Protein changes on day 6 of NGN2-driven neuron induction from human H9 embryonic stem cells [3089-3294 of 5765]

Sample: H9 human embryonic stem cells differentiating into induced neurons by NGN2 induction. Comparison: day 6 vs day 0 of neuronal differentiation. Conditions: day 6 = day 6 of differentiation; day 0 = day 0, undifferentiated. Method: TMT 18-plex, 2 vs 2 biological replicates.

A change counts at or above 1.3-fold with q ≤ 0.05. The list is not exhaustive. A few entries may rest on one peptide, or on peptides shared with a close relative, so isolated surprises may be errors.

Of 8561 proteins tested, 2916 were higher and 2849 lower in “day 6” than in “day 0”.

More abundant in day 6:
SH3GL2 (Endophilin-A1) [Q99962]: 1.9x, 2/2 agree; SYNE2 (Nesprin-2) [Q8WXH0]: 1.9x, 2/2 agree; EVI5L (EVI5-like protein) [Q96CN4]: 1.9x, 2/2 agree; NFATC3 (Nuclear factor of activated T-cells, cytoplasmic 3) [Q12968]: 1.9x, 2/2 agree; HTD2 (Hydroxyacyl-thioester dehydratase type 2, mitochondrial) [P86397]: 1.9x, 2/2 agree; RAB4A (Ras-related protein Rab-4A) [P20338]: 1.9x, 2/2 agree; MAPDA (N6-Methyl-AMP deaminase) [Q6DHV7]: 1.9x, 2/2 agree; ATOX1 (Copper transport protein ATOX1) [O00244]: 1.9x, 2/2 agree; ATG7 (Ubiquitin-like modifier-activating enzyme ATG7) [O95352]: 1.9x, 2/2 agree; SEPTIN6 (Septin-6) [Q14141]: 1.9x, 2/2 agree; ZBTB22 (Zinc finger and BTB domain-containing protein 22) [O15209]: 1.9x, 2/2 agree; ADAM22 (Disintegrin and metalloproteinase domain-containing protein 22) [Q9P0K1]: 1.9x, 2/2 agree; BTN2A1 (Butyrophilin subfamily 2 member A1) [Q7KYR7]: 1.9x, 2/2 agree; MED10 (Mediator of RNA polymerase II transcription subunit 10) [Q9BTT4]: 1.9x, 2/2 agree; PBX2 (Pre-B-cell leukemia transcription factor 2) [P40425]: 1.9x, 2/2 agree; AHDC1 (Transcription factor Gibbin) [Q5TGY3]: 1.9x, 2/2 agree; RBBP9 (Serine hydrolase RBBP9) [O75884]: 1.9x, 2/2 agree; DGKD (Diacylglycerol kinase delta) [Q16760]: 1.9x, 2/2 agree.
RMC1 (Regulator of MON1-CCZ1 complex) [Q96DM3]: 1.9x, 2/2 agree; ZKSCAN8 (Zinc finger protein with KRAB and SCAN domains 8) [Q15776]: 1.9x, 2/2 agree; NTAN1 (Protein N-terminal asparagine amidohydrolase) [Q96AB6]: 1.9x, 2/2 agree; VMP1 (Vacuole membrane protein 1) [Q96GC9]: 1.9x, 2/2 agree; ST7 (Suppressor of tumorigenicity 7 protein) [Q9NRC1]: 1.9x, 2/2 agree; UFL1 (E3 UFM1-protein ligase 1) [O94874]: 1.9x, 2/2 agree; NRF1 (Nuclear respiratory factor 1) [Q16656]: 1.9x, 2/2 agree; CHD3 (Chromodomain-helicase-DNA-binding protein 3) [Q12873]: 1.9x, 2/2 agree; KIF5B (Kinesin-1 heavy chain) [P33176]: 1.9x, 2/2 agree; SESN2 (Sestrin-2) [P58004]: 1.9x, 2/2 agree; TMEM53 (Transmembrane protein 53) [Q6P2H8]: 1.9x, 2/2 agree; SLC25A21 (Mitochondrial 2-oxodicarboxylate carrier) [Q9BQT8]: 1.9x, 2/2 agree; NKIRAS2 (NF-kappa-B inhibitor-interacting Ras-like protein 2) [Q9NYR9]: 1.9x, 2/2 agree; IRAK4 (Interleukin-1 receptor-associated kinase 4) [Q9NWZ3]: 1.9x, 2/2 agree; BPNT1 (3'(2'),5'-bisphosphate nucleotidase 1) [O95861]: 1.9x, 2/2 agree; FTO (Alpha-ketoglutarate-dependent dioxygenase FTO) [Q9C0B1]: 1.9x, 2/2 agree; REEP3 (Receptor expression-enhancing protein 3) [Q6NUK4]: 1.9x, 2/2 agree; ATP11B (Phospholipid-transporting ATPase IF) [Q9Y2G3]: 1.9x, 2/2 agree.
GNB2 (Guanine nucleotide-binding protein G(I)/G(S)/G(T) subunit beta-2) [P62879]: 1.9x, 2/2 agree; SAMD8 (Sphingomyelin synthase-related protein 1) [Q96LT4]: 1.9x, 2/2 agree; DCTN1 (Dynactin subunit 1) [Q14203]: 1.9x, 2/2 agree; CTBP1 (C-terminal-binding protein 1) [Q13363]: 1.9x, 2/2 agree; SESTD1 (SEC14 domain and spectrin repeat-containing protein 1) [Q86VW0]: 1.9x, 2/2 agree; MYCBP2 (E3 ubiquitin-protein ligase MYCBP2) [O75592]: 1.9x, 2/2 agree; TBCB (Tubulin-folding cofactor B) [Q99426]: 1.9x, 2/2 agree; VPS25 (Vacuolar protein-sorting-associated protein 25) [Q9BRG1]: 1.9x, 2/2 agree; SLC35E2B (Solute carrier family 35 member E2B) [P0CK96]: 1.9x, 2/2 agree; MOB1B (MOB kinase activator 1B) [Q7L9L4]: 1.9x, 2/2 agree; EHHADH (Peroxisomal bifunctional enzyme) [Q08426]: 1.9x, 2/2 agree; ST3GAL2 (CMP-N-acetylneuraminate-beta-galactosamide-alpha-2,3-sialyltransferase 2) [Q16842]: 1.9x, 2/2 agree; CEP250 (Centrosome-associated protein CEP250) [Q9BV73]: 1.9x, 2/2 agree; MT-ND5 (NADH-ubiquinone oxidoreductase chain 5) [P03915]: 1.9x, 2/2 agree; FAM118A (Protein FAM118A) [Q9NWS6]: 1.9x, 2/2 agree; HIC2 (Hypermethylated in cancer 2 protein) [Q96JB3]: 1.9x, 2/2 agree; CUTA (Protein CutA) [O60888]: 1.9x, 2/2 agree; SEPTIN11 (Septin-11) [Q9NVA2]: 1.9x, 2/2 agree.
EOLA2 (Protein EOLA2) [Q96DE9]: 1.9x, 2/2 agree; CBFB (Core-binding factor subunit beta) [Q13951]: 1.9x, 2/2 agree; PCCA (Propionyl-CoA carboxylase alpha chain, mitochondrial) [P05165]: 1.9x, 2/2 agree; BCAT2 (Branched-chain-amino-acid aminotransferase, mitochondrial) [O15382]: 1.9x, 2/2 agree; COPE (Coatomer subunit epsilon) [O14579]: 1.9x, 2/2 agree; CHIC2 (Cysteine-rich hydrophobic domain-containing protein 2) [Q9UKJ5]: 1.9x, 2/2 agree; PYGB (Glycogen phosphorylase, brain form) [P11216]: 1.9x, 2/2 agree; TFDP2 (Transcription factor Dp-2) [Q14188]: 1.9x, 2/2 agree; CUL7 (Cullin-7) [Q14999]: 1.9x, 2/2 agree; DIXDC1 (Dixin) [Q155Q3]: 1.9x, 2/2 agree; EPB41L1 (Isoform of Q9H4G0, Band 4.1-like protein 1) [A0A1B0GTW6]: 1.9x, 2/2 agree; AKAP7 (A-kinase anchor protein 7 isoform gamma) [Q9P0M2]: 1.9x, 2/2 agree; ST8SIA5 (Alpha-2,8-sialyltransferase 8E) [O15466]: 1.9x, 2/2 agree; RMDN1 (Regulator of microtubule dynamics protein 1) [Q96DB5]: 1.9x, 2/2 agree; GSTM4 (Glutathione S-transferase Mu 4) [Q03013]: 1.9x, 2/2 agree; TOM1 (Target of Myb1 membrane trafficking protein) [O60784]: 1.9x, 2/2 agree; MIS12 (Protein MIS12 homolog) [Q9H081]: 1.9x, 2/2 agree; CNNM4 (Metal transporter CNNM4) [Q6P4Q7]: 1.9x, 2/2 agree.
FAM91A1 (Protein FAM91A1) [Q658Y4]: 1.9x, 2/2 agree; PHKB (Phosphorylase b kinase regulatory subunit beta) [Q93100]: 1.9x, 2/2 agree; KBTBD2 (Kelch repeat and BTB domain-containing protein 2) [Q8IY47]: 1.9x, 2/2 agree; TP53I3 (Quinone oxidoreductase PIG3) [Q53FA7]: 1.9x, 2/2 agree; ADAT1 (tRNA-specific adenosine deaminase 1) [Q9BUB4]: 1.9x, 2/2 agree; NIT2 (Omega-amidase NIT2) [Q9NQR4]: 1.9x, 2/2 agree; RRAGA (Ras-related GTP-binding protein A) [Q7L523]: 1.9x, 2/2 agree; PLCL2 (Inactive phospholipase C-like protein 2) [Q9UPR0]: 1.9x, 2/2 agree; TTC33 (Tetratricopeptide repeat protein 33) [Q6PID6]: 1.9x, 2/2 agree; CAB39L (Calcium-binding protein 39-like) [Q9H9S4]: 1.9x, 2/2 agree; AKR1C3 (Aldo-keto reductase family 1 member C3) [P42330]: 1.9x, 2/2 agree; CFAP20 (Cilia- and flagella-associated protein 20) [Q9Y6A4]: 1.9x, 2/2 agree; KAZN (Kazrin) [Q674X7]: 1.9x, 2/2 agree; NKIRAS1 (NF-kappa-B inhibitor-interacting Ras-like protein 1) [Q9NYS0]: 1.9x, 2/2 agree; TIFA (TRAF-interacting protein with FHA domain-containing protein A) [Q96CG3]: 1.9x, 2/2 agree; NIPSNAP2 (Protein NipSnap homolog 2) [O75323]: 1.9x, 2/2 agree; RNF123 (E3 ubiquitin-protein ligase RNF123) [Q5XPI4]: 1.9x, 2/2 agree; EIF4E3 (Eukaryotic translation initiation factor 4E type 3) [Q8N5X7]: 1.9x, 2/2 agree.
ZC3H12C (Probable ribonuclease ZC3H12C) [Q9C0D7]: 1.9x, 2/2 agree; RAB3A (Ras-related protein Rab-3A) [P20336]: 1.9x, 2/2 agree; SIL1 (Nucleotide exchange factor SIL1) [Q9H173]: 1.9x, 2/2 agree; ERLIN1 (Erlin-1) [O75477]: 1.9x, 2/2 agree; SLC35A5 (UDP-sugar transporter protein SLC35A5) [Q9BS91]: 1.9x, 2/2 agree; ILKAP (Integrin-linked kinase-associated serine/threonine phosphatase 2C) [Q9H0C8]: 1.9x, 2/2 agree; ZDHHC6 (Palmitoyltransferase ZDHHC6) [Q9H6R6]: 1.9x, 2/2 agree; GANC (Neutral alpha-glucosidase C) [Q8TET4]: 1.9x, 2/2 agree; DBNL (Drebrin-like protein) [Q9UJU6]: 1.9x, 2/2 agree; RAC1 (Ras-related C3 botulinum toxin substrate 1) [P63000]: 1.9x, 2/2 agree; TMEM245 (Transmembrane protein 245) [Q9H330]: 1.9x, 2/2 agree; LCORL (Ligand-dependent nuclear receptor corepressor-like protein) [Q8N3X6]: 1.8x, 2/2 agree; LRRC4B (Leucine-rich repeat-containing protein 4B) [Q9NT99]: 1.8x, 2/2 agree.

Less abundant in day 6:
DBI (Acyl-CoA-binding protein) [P07108]: 1.8x, 2/2 agree; MRPS35 (Small ribosomal subunit protein mS35) [P82673]: 1.8x, 2/2 agree; RAB11FIP5 (Isoform of Q9BXF6, Rab11 family-interacting protein 5) [A0A1B0GTL5]: 1.8x, 2/2 agree; SMG5 (Nonsense-mediated mRNA decay factor SMG5) [Q9UPR3]: 1.8x, 2/2 agree; TRMT44 (Probable tRNA (uracil-O(2)-)-methyltransferase) [Q8IYL2]: 1.8x, 2/2 agree; ATG101 (Autophagy-related protein 101) [Q9BSB4]: 1.8x, 2/2 agree; ZNF616 (Zinc finger protein 616) [Q08AN1]: 1.8x, 2/2 agree; MNAT1 (CDK-activating kinase assembly factor MAT1) [P51948]: 1.8x, 2/2 agree; VPS13D (Intermembrane lipid transfer protein VPS13D) [Q5THJ4]: 1.8x, 2/2 agree; LPCAT1 (Lysophosphatidylcholine acyltransferase 1) [Q8NF37]: 1.8x, 2/2 agree.
DUSP9 (Dual specificity protein phosphatase 9) [Q99956]: 1.8x, 2/2 agree; EIF1AD (Probable RNA-binding protein EIF1AD) [Q8N9N8]: 1.8x, 2/2 agree; STK24 (Serine/threonine-protein kinase 24) [Q9Y6E0]: 1.8x, 2/2 agree; MCM5 (DNA replication licensing factor MCM5) [P33992]: 1.8x, 2/2 agree; KATNA1 (Katanin p60 ATPase-containing subunit A1) [O75449]: 1.8x, 2/2 agree; ADSL (Adenylosuccinate lyase) [P30566]: 1.8x, 2/2 agree; NUP107 (Nuclear pore complex protein Nup107) [P57740]: 1.8x, 2/2 agree; MRPL16 (Large ribosomal subunit protein uL16m) [Q9NX20]: 1.8x, 2/2 agree; RPS7 (Small ribosomal subunit protein eS7) [P62081]: 1.8x, 2/2 agree; PAICS (Bifunctional phosphoribosylaminoimidazole carboxylase/phosphoribosylaminoimidazole succinocarboxamide synthetase) [P22234]: 1.8x, 2/2 agree.
RPS17 (Small ribosomal subunit protein eS17) [P08708]: 1.8x, 2/2 agree; SMARCA5 (SWI/SNF-related matrix-associated actin-dependent regulator of chromatin subfamily A member 5) [O60264]: 1.8x, 2/2 agree; RAB9A (Ras-related protein Rab-9A) [P51151]: 1.8x, 2/2 agree; RPS21 (Small ribosomal subunit protein eS21) [P63220]: 1.8x, 2/2 agree; TRERF1 (Transcriptional-regulating factor 1) [Q96PN7]: 1.8x, 2/2 agree; KLC3 (Kinesin light chain 3) [Q6P597]: 1.8x, 2/2 agree; NACA4P (Putative nascent polypeptide-associated complex subunit alpha-like protein) [Q9BZK3]: 1.8x, 2/2 agree; AGPS (Alkyldihydroxyacetonephosphate synthase, peroxisomal) [O00116]: 1.8x, 2/2 agree; TMEM59 (Transmembrane protein 59) [Q9BXS4]: 1.8x, 2/2 agree; EHD3 (EH domain-containing protein 3) [Q9NZN3]: 1.8x, 2/2 agree.
SERPINB9 (Serpin B9) [P50453]: 1.8x, 2/2 agree; MTARC1 (Mitochondrial amidoxime-reducing component 1) [Q5VT66]: 1.8x, 2/2 agree; SUMF1 (Formylglycine-generating enzyme) [Q8NBK3]: 1.8x, 2/2 agree; TIMM44 (Mitochondrial import inner membrane translocase subunit TIM44) [O43615]: 1.8x, 2/2 agree; RRP12 (RRP12-like protein) [Q5JTH9]: 1.8x, 2/2 agree; VRK2 (Serine/threonine-protein kinase VRK2) [Q86Y07]: 1.8x, 2/2 agree; APEX2 (DNA-(apurinic or apyrimidinic site) endonuclease 2) [Q9UBZ4]: 1.8x, 2/2 agree; CLK2 (Dual specificity protein kinase CLK2) [P49760]: 1.8x, 2/2 agree; ESYT1 (Extended synaptotagmin-1) [Q9BSJ8]: 1.8x, 2/2 agree; ENDOG (Endonuclease G, mitochondrial) [Q14249]: 1.8x, 2/2 agree.
TCF20 (Transcription factor 20) [Q9UGU0]: 1.8x, 2/2 agree; FAM193B (Protein FAM193B) [Q96PV7]: 1.8x, 2/2 agree; USP42 (Ubiquitin carboxyl-terminal hydrolase 42) [Q9H9J4]: 1.8x, 2/2 agree; IPO5 (Importin-5) [O00410]: 1.8x, 2/2 agree; RPL10 (Large ribosomal subunit protein uL16) [P27635]: 1.8x, 2/2 agree; CHERP (Calcium homeostasis endoplasmic reticulum protein) [Q8IWX8]: 1.8x, 2/2 agree; PITPNM1 (Membrane-associated phosphatidylinositol transfer protein 1) [O00562]: 1.8x, 2/2 agree; AMDHD2 (N-acetylglucosamine-6-phosphate deacetylase) [Q9Y303]: 1.8x, 2/2 agree; DRG1 (Developmentally-regulated GTP-binding protein 1) [Q9Y295]: 1.8x, 2/2 agree; CERS2 (Ceramide synthase 2) [Q96G23]: 1.8x, 2/2 agree.
UNC45A (Protein unc-45 homolog A) [Q9H3U1]: 1.8x, 2/2 agree; SNIP1 (Smad nuclear-interacting protein 1) [Q8TAD8]: 1.8x, 2/2 agree; KIF21A (Kinesin-like protein KIF21A) [Q7Z4S6]: 1.8x, 2/2 agree; TAF9 (Transcription initiation factor TFIID subunit 9) [Q16594]: 1.8x, 2/2 agree; ITPR2 (Inositol 1,4,5-trisphosphate-gated calcium channel ITPR2) [Q14571]: 1.8x, 2/2 agree; MYO5B (Unconventional myosin-Vb) [Q9ULV0]: 1.8x, 2/2 agree; MRPS28 (Small ribosomal subunit protein bS1m) [Q9Y2Q9]: 1.8x, 2/2 agree; HIF1A (Hypoxia-inducible factor 1-alpha) [Q16665]: 1.8x, 2/2 agree; SYPL1 (Synaptophysin-like protein 1) [Q16563]: 1.8x, 2/2 agree; KHDC4 (KH homology domain-containing protein 4) [Q7Z7F0]: 1.8x, 2/2 agree.
CLASP2 (Isoform of O75122, CLIP-associating protein 2) [A0A804HJG7]: 1.8x, 2/2 agree; VASH2 (Tubulinyl-Tyr carboxypeptidase 2) [Q86V25]: 1.8x, 2/2 agree; UBR4 (E3 ubiquitin-protein ligase UBR4) [Q5T4S7]: 1.8x, 2/2 agree; KIF1A (Kinesin-like protein KIF1A) [Q12756]: 1.8x, 2/2 agree; C1QBP (Complement component 1 Q subcomponent-binding protein, mitochondrial) [Q07021]: 1.8x, 2/2 agree; STX4 (Syntaxin-4) [Q12846]: 1.8x, 2/2 agree; EIF3I (Eukaryotic translation initiation factor 3 subunit I) [Q13347]: 1.8x, 2/2 agree; PTPN12 (Tyrosine-protein phosphatase non-receptor type 12) [Q05209]: 1.8x, 2/2 agree; ADAR (Double-stranded RNA-specific adenosine deaminase) [P55265]: 1.8x, 2/2 agree; SRRD (SRR1-like protein) [Q9UH36]: 1.8x, 2/2 agree.
MACC1 (Metastasis-associated in colon cancer protein 1) [Q6ZN28]: 1.8x, 2/2 agree; MIIP (Migration and invasion-inhibitory protein) [Q5JXC2]: 1.8x, 2/2 agree; PIK3R4 (Phosphoinositide 3-kinase regulatory subunit 4) [Q99570]: 1.8x, 2/2 agree; NCOA4 (Nuclear receptor coactivator 4) [Q13772]: 1.8x, 2/2 agree; MPP1 (55 kDa erythrocyte membrane protein) [Q00013]: 1.8x, 2/2 agree; EIF4G1 (Eukaryotic translation initiation factor 4 gamma 1) [Q04637]: 1.8x, 2/2 agree; ROR1 (Inactive tyrosine-protein kinase transmembrane receptor ROR1) [Q01973]: 1.8x, 2/2 agree; MRPS23 (Small ribosomal subunit protein mS23) [Q9Y3D9]: 1.8x, 2/2 agree; DPAGT1 (UDP-N-acetylglucosamine--dolichyl-phosphate N-acetylglucosaminephosphotransferase) [Q9H3H5]: 1.8x, 2/2 agree; BARD1 (BRCA1-associated RING domain protein 1) [Q99728]: 1.8x, 2/2 agree.
RLF (Zinc finger protein Rlf) [Q13129]: 1.8x, 2/2 agree; RASSF3 (Ras association domain-containing protein 3) [Q86WH2]: 1.8x, 2/2 agree; LARS1 (Leucine--tRNA ligase, cytoplasmic) [Q9P2J5]: 1.8x, 2/2 agree; PHF20 (PHD finger protein 20) [Q9BVI0]: 1.8x, 2/2 agree; RPL31 (Large ribosomal subunit protein eL31) [P62899]: 1.8x, 2/2 agree; TMEM214 (Transmembrane protein 214) [Q6NUQ4]: 1.8x, 2/2 agree; MCM3 (DNA replication licensing factor MCM3) [P25205]: 1.8x, 2/2 agree; TANGO6 (Transport and Golgi organization protein 6 homolog) [Q9C0B7]: 1.8x, 2/2 agree; CCNF (Cyclin-F) [P41002]: 1.8x, 2/2 agree; SELENOF (Selenoprotein F) [O60613]: 1.8x, 2/2 agree.
TTC38 (Tetratricopeptide repeat protein 38) [Q5R3I4]: 1.8x, 2/2 agree; EIF2S1 (Eukaryotic translation initiation factor 2 subunit 1) [P05198]: 1.8x, 2/2 agree; LRIF1 (Ligand-dependent nuclear receptor-interacting factor 1) [Q5T3J3]: 1.8x, 2/2 agree; NDUFAF2 (NADH dehydrogenase [ubiquinone] 1 alpha subcomplex assembly factor 2) [Q8N183]: 1.8x, 2/2 agree; ACSL4 (Long-chain-fatty-acid--CoA ligase 4) [O60488]: 1.8x, 2/2 agree; BRAP (BRCA1-associated protein) [Q7Z569]: 1.8x, 2/2 agree; RPL18A (Large ribosomal subunit protein eL20) [Q02543]: 1.8x, 2/2 agree; FASTKD5 (FAST kinase domain-containing protein 5, mitochondrial) [Q7L8L6]: 1.8x, 2/2 agree; COX18 (Cytochrome c oxidase assembly protein COX18, mitochondrial) [Q8N8Q8]: 1.8x, 2/2 agree; AMT (Aminomethyltransferase, mitochondrial) [P48728]: 1.7x, 2/2 agree.
BFAR (Bifunctional apoptosis regulator) [Q9NZS9]: 1.7x, 2/2 agree; PYGL (Glycogen phosphorylase, liver form) [P06737]: 1.7x, 2/2 agree; MRRF (Ribosome-recycling factor, mitochondrial) [Q96E11]: 1.7x, 2/2 agree.